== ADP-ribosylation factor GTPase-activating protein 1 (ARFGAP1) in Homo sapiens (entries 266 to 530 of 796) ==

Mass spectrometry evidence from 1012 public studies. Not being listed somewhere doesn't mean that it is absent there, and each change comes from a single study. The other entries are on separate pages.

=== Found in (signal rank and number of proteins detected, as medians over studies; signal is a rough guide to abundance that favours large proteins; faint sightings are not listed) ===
ECRF24 cells; no. 1500 of 3300 (1 study)
SK-OV-3 cells; no. 1800 of 4800 (3 studies, 1200 to 2300)
liver endothelial cells; no. 2400 of 8400 (1 study)
astrocytes (Homo sapiens with Human immunodeficiency virus 1 with Severe acute respiratory syndrome coronavirus 2); no. 2000 of 5600 (1 study)
MAST109 cells; no. 2500 of 8700 (1 study)
aortic endothelial cells; no. 2100 of 6100 (2 studies, 1700 to 2500)
HEK293A cells; no. 1800 of 4400 (1 study)
PL-21 cells; no. 2000 of 5700 (1 study)
Capan-2 cells; no. 1900 of 4900 (1 study)
urothelial cells (Homo sapiens with BK polyomavirus); no. 2300 of 7500 (1 study)
AMO-1 cells; no. 2000 of 5300 (1 study)
Hs 578T cells; no. 2000 of 5600 (2 studies, 1700 to 2400)
GAMG cells; no. 2300 of 7000 (2 studies, 1800 to 2700)
HUVEC; no. 2200 of 6500 (5 studies, 1400 to 2900)
LP-1 cells; no. 2500 of 8100 (1 study)
colorectal adenoma; no. 2200 of 6300 (2 studies, 2100 to 2300)
iPSC-derived neurons; no. 2300 of 6800 (6 studies, 1700 to 4600)
bronchial epithelial cells; no. 2000 of 5500 (1 study)
HK-2 cells; no. 1900 of 4600 (2 studies, 1300 to 2400)
EGI-1 cells; no. 2100 of 5800 (1 study)
bronchial epithelial cells (Homo sapiens with Severe acute respiratory syndrome-related coronavirus); no. 2000 of 5400 (1 study)
blastocyst; no. 2100 of 5800 (1 study)
A673 cells; no. 2100 of 5900 (2 studies, 2000 to 2200)
dermal lymphatic endothelial cells; no. 1900 of 4600 (1 study)
ME-1 cells; no. 2100 of 5800 (1 study)
mature monocyte-derived dendritic cells; no. 1700 of 3800 (1 study)
H4 neuroglioma cells; no. 1600 of 3500 (1 study)
HPAC cells; no. 2200 of 6100 (1 study)
iPSC-derived myoblasts; no. 2100 of 5700 (1 study)
medulloblastoma tumor; no. 2600 of 8300 (1 study)
microglia; no. 2400 of 7200 (1 study)
brain microvascular endothelial cells; no. 2000 of 4900 (5 studies, 1400 to 2400)
LS174T cells; no. 2200 of 6000 (1 study)
AsPC-1 cells; no. 2100 of 5300 (2 studies, 1500 to 2700)
T24 cells; no. 1900 of 4400 (4 studies, 990 to 1900)
urothelial cells; no. 2400 of 7500 (1 study)
Tig120 fibroblasts; no. 1700 of 3500 (1 study)
HEK293T cells; no. 2100 of 5500 (42 studies, middle half 1800 to 2800)
CaOV3 cells; no. 2000 of 5000 (1 study)
gingival fibroblasts (Homo sapiens with Human alphaherpesvirus 1); no. 2000 of 5200 (1 study)
iPSC-derived dopaminergic neurons; no. 2700 of 8800 (1 study)
HGEK-16 gingival keratinocytes (Homo sapiens with Aggregatibacter aphrophilus with Aggregatibacter actinomycetemcomitans); no. 1600 of 3300 (1 study)
HGEK-16 gingival keratinocytes (Homo sapiens with Aggregatibacter aphrophilus); no. 1600 of 3300 (1 study)
MIA PaCa-2 cells; no. 2200 of 6100 (9 studies, middle half 2100 to 3100)
bronchial epithelial cells (Homo sapiens with Severe acute respiratory syndrome coronavirus 2); no. 2100 of 5400 (1 study)
H460 cells; no. 2300 of 6500 (1 study)
SH-SY5Y cells; no. 2500 of 7500 (12 studies, middle half 2300 to 2900)
BE(2)-C cells; no. 2100 of 5400 (2 studies, 1500 to 2700)
bone marrow mesenchymal progenitor cells; no. 1700 of 3500 (1 study)
B-ALL cells; no. 1200 of 1800 (1 study)
HFF-1 cells (Homo sapiens with Human betaherpesvirus 5); no. 2000 of 5100 (1 study)
lung endothelial cells; no. 2700 of 8500 (1 study)
SUIT-2.028 cells; no. 1200 of 1700 (1 study)
neural progenitor cells; no. 2500 of 7300 (3 studies, 2200 to 2600)
peripheral blood mononuclear cells; no. 2300 of 6300 (3 studies, 1800 to 3200)
kidney endothelial cells; no. 2700 of 8500 (1 study)
brain endothelial cells; no. 2700 of 8500 (1 study)
NUGC-4 cells; no. 1400 of 2300 (1 study)
myotubes; no. 2000 of 4800 (1 study)
keratinocytes; no. 1900 of 4100 (6 studies, 1400 to 2200)
monocytes; no. 1800 of 3900 (1 study)
THP-1 cells; no. 2300 of 6000 (11 studies, middle half 2000 to 2800)
NCI-H23 cells; no. 2200 of 5400 (2 studies, 1400 to 2900)
monocyte-derived mature dendritic cells (Homo sapiens with Human alphaherpesvirus 1); no. 1800 of 3900 (1 study)
iPSC-derived midbrain progenitor cells; no. 2400 of 6700 (1 study)
cardiac endothelial cells; no. 2700 of 8400 (1 study)
coronary artery endothelial cells; no. 2000 of 4700 (3 studies, 1200 to 2100)
glioblastoma cells; no. 2400 of 6800 (4 studies, 1600 to 2900)
OE19 cells; no. 1700 of 3200 (1 study)
monocyte-derived mature dendritic cells; no. 1800 of 3900 (1 study)
HL-60 cells; no. 2200 of 5700 (3 studies, 1500 to 3000)
WI-38 cells; no. 1500 of 2500 (1 study)
MDA-MB-468 cells; no. 2400 of 6700 (3 studies, 2300 to 2700)
proximal tubular epithelial cells; no. 2400 of 6400 (1 study)
granulosa cells; no. 2000 of 4600 (3 studies, 1900 to 2300)
HaCaT cells; no. 2300 of 5800 (5 studies, 1700 to 3300)
NB1 cells; no. 2700 of 8300 (2 studies, 1700 to 3800)
HFFF-TERT fibroblasts; no. 2500 of 6900 (2 studies, 2400 to 2500)
Caki-1 cells; no. 1600 of 2800 (2 studies, 1300 to 1800)
MM6 cells; no. 2300 of 5900 (1 study)
frontal lobe; no. 1600 of 3000 (1 study)
A2780 cells; no. 2600 of 7300 (3 studies, 1900 to 2600)
A549-hACE2 cells (Homo sapiens with Severe acute respiratory syndrome coronavirus 2); no. 2400 of 6700 (1 study)
A549-hACE2 cells; no. 2500 of 6700 (1 study)
RPE1 cells; no. 2100 of 5100 (2 studies, 1900 to 2300)
Caki-2 cells; no. 1700 of 3300 (1 study)
colon cancer cells; no. 2300 of 6100 (1 study)
HGEK-16 gingival keratinocytes; no. 1700 of 3100 (1 study)
SK-N-SH cells (Homo sapiens with Japanese encephalitis virus); no. 1700 of 3200 (1 study)
MM.1S cells; no. 2300 of 5600 (8 studies, middle half 1900 to 2500)
cortical organoids; no. 2100 of 4900 (4 studies, 1500 to 2700)
MD55A3 cells; no. 2600 of 7700 (1 study)
C3A cells; no. 1800 of 3400 (1 study)
HGEK-16 gingival keratinocytes (Homo sapiens with Aggregatibacter actinomycetemcomitans); no. 1700 of 3300 (1 study)
lung tumor; no. 2100 of 4700 (5 studies, 1700 to 3000)
umbilical vein endothelial cells; no. 2300 of 5600 (4 studies, 1200 to 3500)
HCT116 cells; no. 2300 of 5700 (28 studies, middle half 2000 to 2500)
melanoma; no. 2600 of 7400 (2 studies, 1800 to 3400)
midbrain organoids; no. 2400 of 6300 (1 study)
iPSC-derived cardiomyocytes; no. 2400 of 6200 (5 studies, 1400 to 3800)
Hs 766T cells; no. 1600 of 2700 (1 study)
BeWo b30 cells; no. 1900 of 4000 (1 study)
MO3.13 cells; no. 1700 of 3200 (1 study)
cardiac fibroblasts; no. 1700 of 3200 (2 studies, 1300 to 2100)
leukemic stem/progenitor cells; no. 2700 of 7800 (1 study)
endothelial colony forming cells; no. 2800 of 8300 (1 study)
EBC-1 cells; no. 2600 of 7100 (1 study)
glioblastoma stem cells; no. 1800 of 3400 (1 study)
vertebra; no. 2300 of 5700 (1 study)
SK-N-BE(2)-C cells; no. 2100 of 4700 (1 study)
HFFF-TERT fibroblasts (Homo sapiens with Vaccinia virus); no. 2600 of 6900 (2 studies)
JeKo-1 cells; no. 2300 of 5500 (1 study)
SK-N-SH cells (Homo sapiens with West Nile virus); no. 1800 of 3200 (1 study)
synovial fibroblasts; no. 2400 of 6000 (1 study)
metastatic pancreatic ductal adenocarcinoma tumor; no. 2600 of 7000 (1 study)
fibroblasts; no. 2400 of 5700 (6 studies, 1400 to 4100)
LS1034 cells; no. 2800 of 7900 (1 study)
neural stem cells; no. 2900 of 8400 (2 studies, 2500 to 3200)
MEL202 R625G-DEG cells; no. 2800 of 7900 (1 study)
gastric cancer cell lines; no. 2700 of 7500 (1 study)
liver sinusoidal endothelial cells; no. 2600 of 6800 (1 study)
H9 embryonic stem cells; no. 2100 of 4600 (1 study)
ovarian tumor; no. 2700 of 7300 (3 studies, 2400 to 3600)
THP-1 macrophages; no. 2400 of 5500 (7 studies, 1800 to 3500)
PLB-985 cells; no. 2400 of 5900 (1 study)
MCF10A cells; no. 2500 of 6300 (7 studies, 1400 to 3300)
22Rv1 cells; no. 2400 of 5500 (6 studies, 1200 to 3700)
KM12 cells; no. 2400 of 5500 (2 studies, 1200 to 3600)
oral squamous cell carcinoma; no. 2200 of 4600 (1 study)
exocrine pancreas; no. 2400 of 5800 (2 studies, 2400 to 2500)
SK-N-SH cells (Homo sapiens with Severe acute respiratory syndrome coronavirus 2); no. 2200 of 4600 (1 study)
telencephalic organoids; no. 2500 of 5900 (1 study)
U251 cells; no. 2400 of 5400 (3 studies, 1400 to 3700)
alveolar type 2 epithelial cells; no. 1600 of 2600 (1 study)
KGN cells; no. 2000 of 4100 (3 studies, 1800 to 2500)
RD cells; no. 2800 of 7700 (2 studies, 2200 to 3400)
adrenal gland; no. 2600 of 6300 (3 studies, 2200 to 4500)
amniotic fluid cells; no. 1700 of 2700 (1 study)
GP2d cells; no. 2500 of 6200 (1 study)
iPSC-derived macrophages; no. 2300 of 5300 (3 studies, 2200 to 3300)
medulloblastoma; no. 2800 of 7700 (2 studies, 2500 to 3200)
Mono-Mac-6 cells; no. 2500 of 6000 (1 study)
embryonic stem cells; no. 2800 of 7200 (5 studies, 2300 to 3400)
synovial membrane; no. 2700 of 7000 (1 study)
SK-N-SH cells; no. 1900 of 3300 (1 study)
epidermis of skin equivalent; no. 2000 of 3700 (1 study)
differentiated neural progenitor cells; no. 2500 of 5900 (1 study)
choroid plexus organoids; no. 2600 of 6300 (1 study)
QH cells; no. 1900 of 3500 (1 study)
HAP1 cells; no. 2800 of 7100 (10 studies, middle half 2600 to 3300)
KG-1a cells; no. 2500 of 6000 (1 study)
olfactory bulb; no. 1800 of 3000 (2 studies, 1600 to 2000)
PC-3 and PC-3M cells; no. 1700 of 2600 (1 study)
KCNR cells; no. 3100 of 8700 (1 study)
N/TERT-1 keratinocytes; no. 2700 of 6900 (1 study)
esophagus; no. 2500 of 5800 (3 studies, 1700 to 3300)
A549 cells (Homo sapiens with Influenza B virus); no. 2400 of 5300 (1 study)
monocyte-derived mature dendritic cells (Homo sapiens with Human alphaherpesvirus 2); no. 2100 of 3900 (1 study)
CD4+CCR6+ T cells; no. 2300 of 5000 (1 study)
low-grade serous ovarian cancer cells; no. 1900 of 3400 (1 study)
K562 cells; no. 2600 of 6100 (21 studies, middle half 1900 to 3000)
Jurkat cells; no. 2600 of 6300 (16 studies, middle half 2000 to 2900)
prostate cancer cells; no. 2800 of 7100 (3 studies, 1300 to 3300)
OMM2.5 cells; no. 1900 of 3400 (1 study)
monocyte-derived macrophages; no. 2500 of 5700 (5 studies, 2200 to 2700)
HT-1080 cells; no. 2400 of 5000 (5 studies, 1600 to 3200)
kidney organoids; no. 2100 of 3800 (2 studies, 1700 to 2400)
Patu-T cells; no. 1700 of 2800 (1 study)
UM-UC-3 cells; no. 2400 of 5200 (1 study)
HMEC-1 cells; no. 1900 of 3300 (1 study)
cerebral organoids; no. 2600 of 6100 (7 studies, 1700 to 3000)
brainstem; no. 2100 of 4000 (1 study)
glioma stem cells; no. 3100 of 8500 (2 studies)
HaCaT cells (Homo sapiens with Human alphaherpesvirus 1); no. 2500 of 5800 (1 study)
iPSC-derived midbrain dopaminergic neurons; no. 2800 of 6800 (2 studies, 1900 to 3600)
bone marrow mesenchymal stromal cells; no. 2300 of 4800 (2 studies, 2100 to 2600)
DKFZ-BT66 cells; no. 2500 of 5700 (1 study)
KM12C cells; no. 2800 of 6800 (1 study)
SW48 cells; no. 2000 of 3400 (1 study)
RERF-LC-KJ cells; no. 1900 of 3300 (1 study)
MEG-01 cells; no. 2900 of 7300 (2 studies, 2700 to 3100)
SIG-M5 cells; no. 2600 of 5800 (1 study)
endothelial cells; no. 2200 of 4300 (1 study)
IGROV1 cells; no. 2400 of 5200 (1 study)
induced neurons; no. 2600 of 5900 (5 studies, 1900 to 4300)
pancreatic islets; no. 2800 of 6900 (1 study)
skin organoid epidermis; no. 2900 of 7100 (1 study)
NCI-H660 cells; no. 3300 of 9500 (1 study)
CCRF-CEM cells; no. 2100 of 3600 (1 study)
OCI-AML2 cells; no. 2700 of 6100 (1 study)
substantia nigra; no. 2400 of 5000 (2 studies)
diffuse intrinsic pontine glioma cells; no. 1700 of 2600 (1 study)
HFF-1 cells (Homo sapiens with Monkeypox virus); no. 1900 of 3000 (1 study)
SUM159PT cells; no. 2600 of 5600 (5 studies, 1900 to 4100)
CD8+ T cells; no. 1900 of 2900 (1 study)
OCI-AML5 cells; no. 2600 of 5900 (1 study)
jejunal enterocytes; no. 2700 of 6200 (1 study)
ACHN cells; no. 2000 of 3400 (1 study)
EOL-1 cells; no. 2600 of 5900 (1 study)
SUP-T1 cells; no. 1900 of 3100 (1 study)
brain; no. 2400 of 4700 (5 studies, 1200 to 2400)
H1792 cells; no. 1900 of 2900 (1 study)
HFFF-TERT fibroblasts (Homo sapiens with human cytomegalovirus); no. 2600 of 5800 (1 study)
pancreatic neuroendocrine neoplasm; no. 2900 of 7000 (1 study)
internal thoracic artery endothelial cells; no. 1900 of 3000 (1 study)
LN-229 cells; no. 1900 of 2900 (1 study)
LNCaP cells; no. 2700 of 6100 (6 studies, 1700 to 3800)
HD-MB03 cells; no. 2300 of 4300 (2 studies, 2200 to 2400)
iPSC-derived cardioids; no. 2400 of 4600 (1 study)
KM12SM cells; no. 2900 of 6700 (1 study)
U937 cells; no. 2800 of 6100 (4 studies, 2200 to 3300)
NCI-H292 cells; no. 2700 of 6000 (1 study)
iPSC-derived cardiomyocyte differentiation culture; no. 2300 of 4400 (1 study)
pancreatic duct-like organoids; no. 2500 of 5200 (2 studies, 2300 to 2800)
hematopoietic stem cells; no. 2100 of 3500 (1 study)
SD-1 cells; no. 2700 of 5700 (1 study)
mobilized peripheral blood CD34+ cells; no. 3200 of 8300 (1 study)
colon organoids; no. 3100 of 7500 (1 study)
pancreatic ductal adenocarcinoma xenograft (Homo sapiens with Mus musculus); no. 1900 of 2800 (1 study)
NB4 cells; no. 2800 of 6000 (1 study)
double-positive cells; no. 2700 of 5800 (1 study)
iPSC-derived microglia; no. 2900 of 6700 (2 studies)
stem cell-derived cerebral organoids; no. 2700 of 5600 (1 study)
circulating osteoprogenitor cells; no. 1900 of 2900 (1 study)
pancreatic tumor epithelium; no. 2000 of 3200 (1 study)
MOLM-13 cells; no. 2800 of 5800 (3 studies, 1800 to 3400)
DU145 cells; no. 2800 of 6200 (2 studies, 2800 to 2900)
PEER cells; no. 2100 of 3400 (1 study)
patient-derived tumoroids; no. 3000 of 6600 (1 study)
memory T cells; no. 2700 of 5500 (1 study)
KG-1 cells; no. 2800 of 6000 (1 study)
KM12L4a cells; no. 2700 of 5600 (1 study)
ES-2 cells; no. 2500 of 4800 (1 study)
glioblastoma tumor; no. 2000 of 3100 (1 study)
ovarian carcinoma; no. 2400 of 4400 (1 study)
lung; no. 3100 of 7300 (4 studies, 1600 to 3400)
MV4-11 cells; no. 3000 of 6700 (5 studies, 2500 to 3400)
NIH:OVCAR-3 cells; no. 2600 of 4900 (1 study)
Huh7 xenograft tumor (Homo sapiens with Mus musculus); no. 2400 of 4400 (1 study)
intestinal organoid monolayers (Homo sapiens with microbial community); no. 2900 of 6300 (1 study)
SCC-25 cells; no. 2100 of 3300 (1 study)
bile duct; no. 2500 of 4600 (1 study)
SeAx cells; no. 2200 of 3500 (1 study)
lung microvascular endothelial cells; no. 2500 of 4600 (1 study)
H226 cells; no. 2100 of 3100 (1 study)
KARPAS-45 cells; no. 2100 of 3400 (1 study)
U1 cells (Homo sapiens with Human immunodeficiency virus 1); no. 3000 of 6400 (1 study)
pluripotent stem cell-derived neurons; no. 2400 of 4100 (1 study)
iPSC-derived cardiac cells; no. 3100 of 6800 (1 study)
JJN-3 cells; no. 3400 of 8400 (1 study)
jejunal enteroids; no. 3000 of 6700 (1 study)
Ramos cells; no. 3000 of 6600 (3 studies, 2500 to 3300)
MCF7-TR cells; no. 2100 of 3100 (1 study)
P12-ICHIKAWA cells; no. 2100 of 3300 (1 study)
blood platelets; no. 2300 of 3700 (2 studies, 1800 to 2700)
colon; no. 2500 of 4600 (4 studies, 2200 to 3400)
CuFi-5 cells; no. 2300 of 3700 (1 study)
T cells; no. 2300 of 3700 (2 studies, 1800 to 2700)
colorectal tumor; no. 2900 of 6100 (3 studies, 2600 to 3300)
aortic valve; no. 2300 of 3800 (1 study)
breast tumor; no. 2600 of 4900 (3 studies, 2400 to 2900)
Ewing sarcoma xenograft tumors (Homo sapiens with Mus musculus); no. 2800 of 5600 (1 study)
DLD-1 cells; no. 2600 of 4600 (5 studies, 1500 to 3600)
hepatic stellate cells; no. 3000 of 6400 (1 study)
organotypic epidermis; no. 3100 of 6700 (1 study)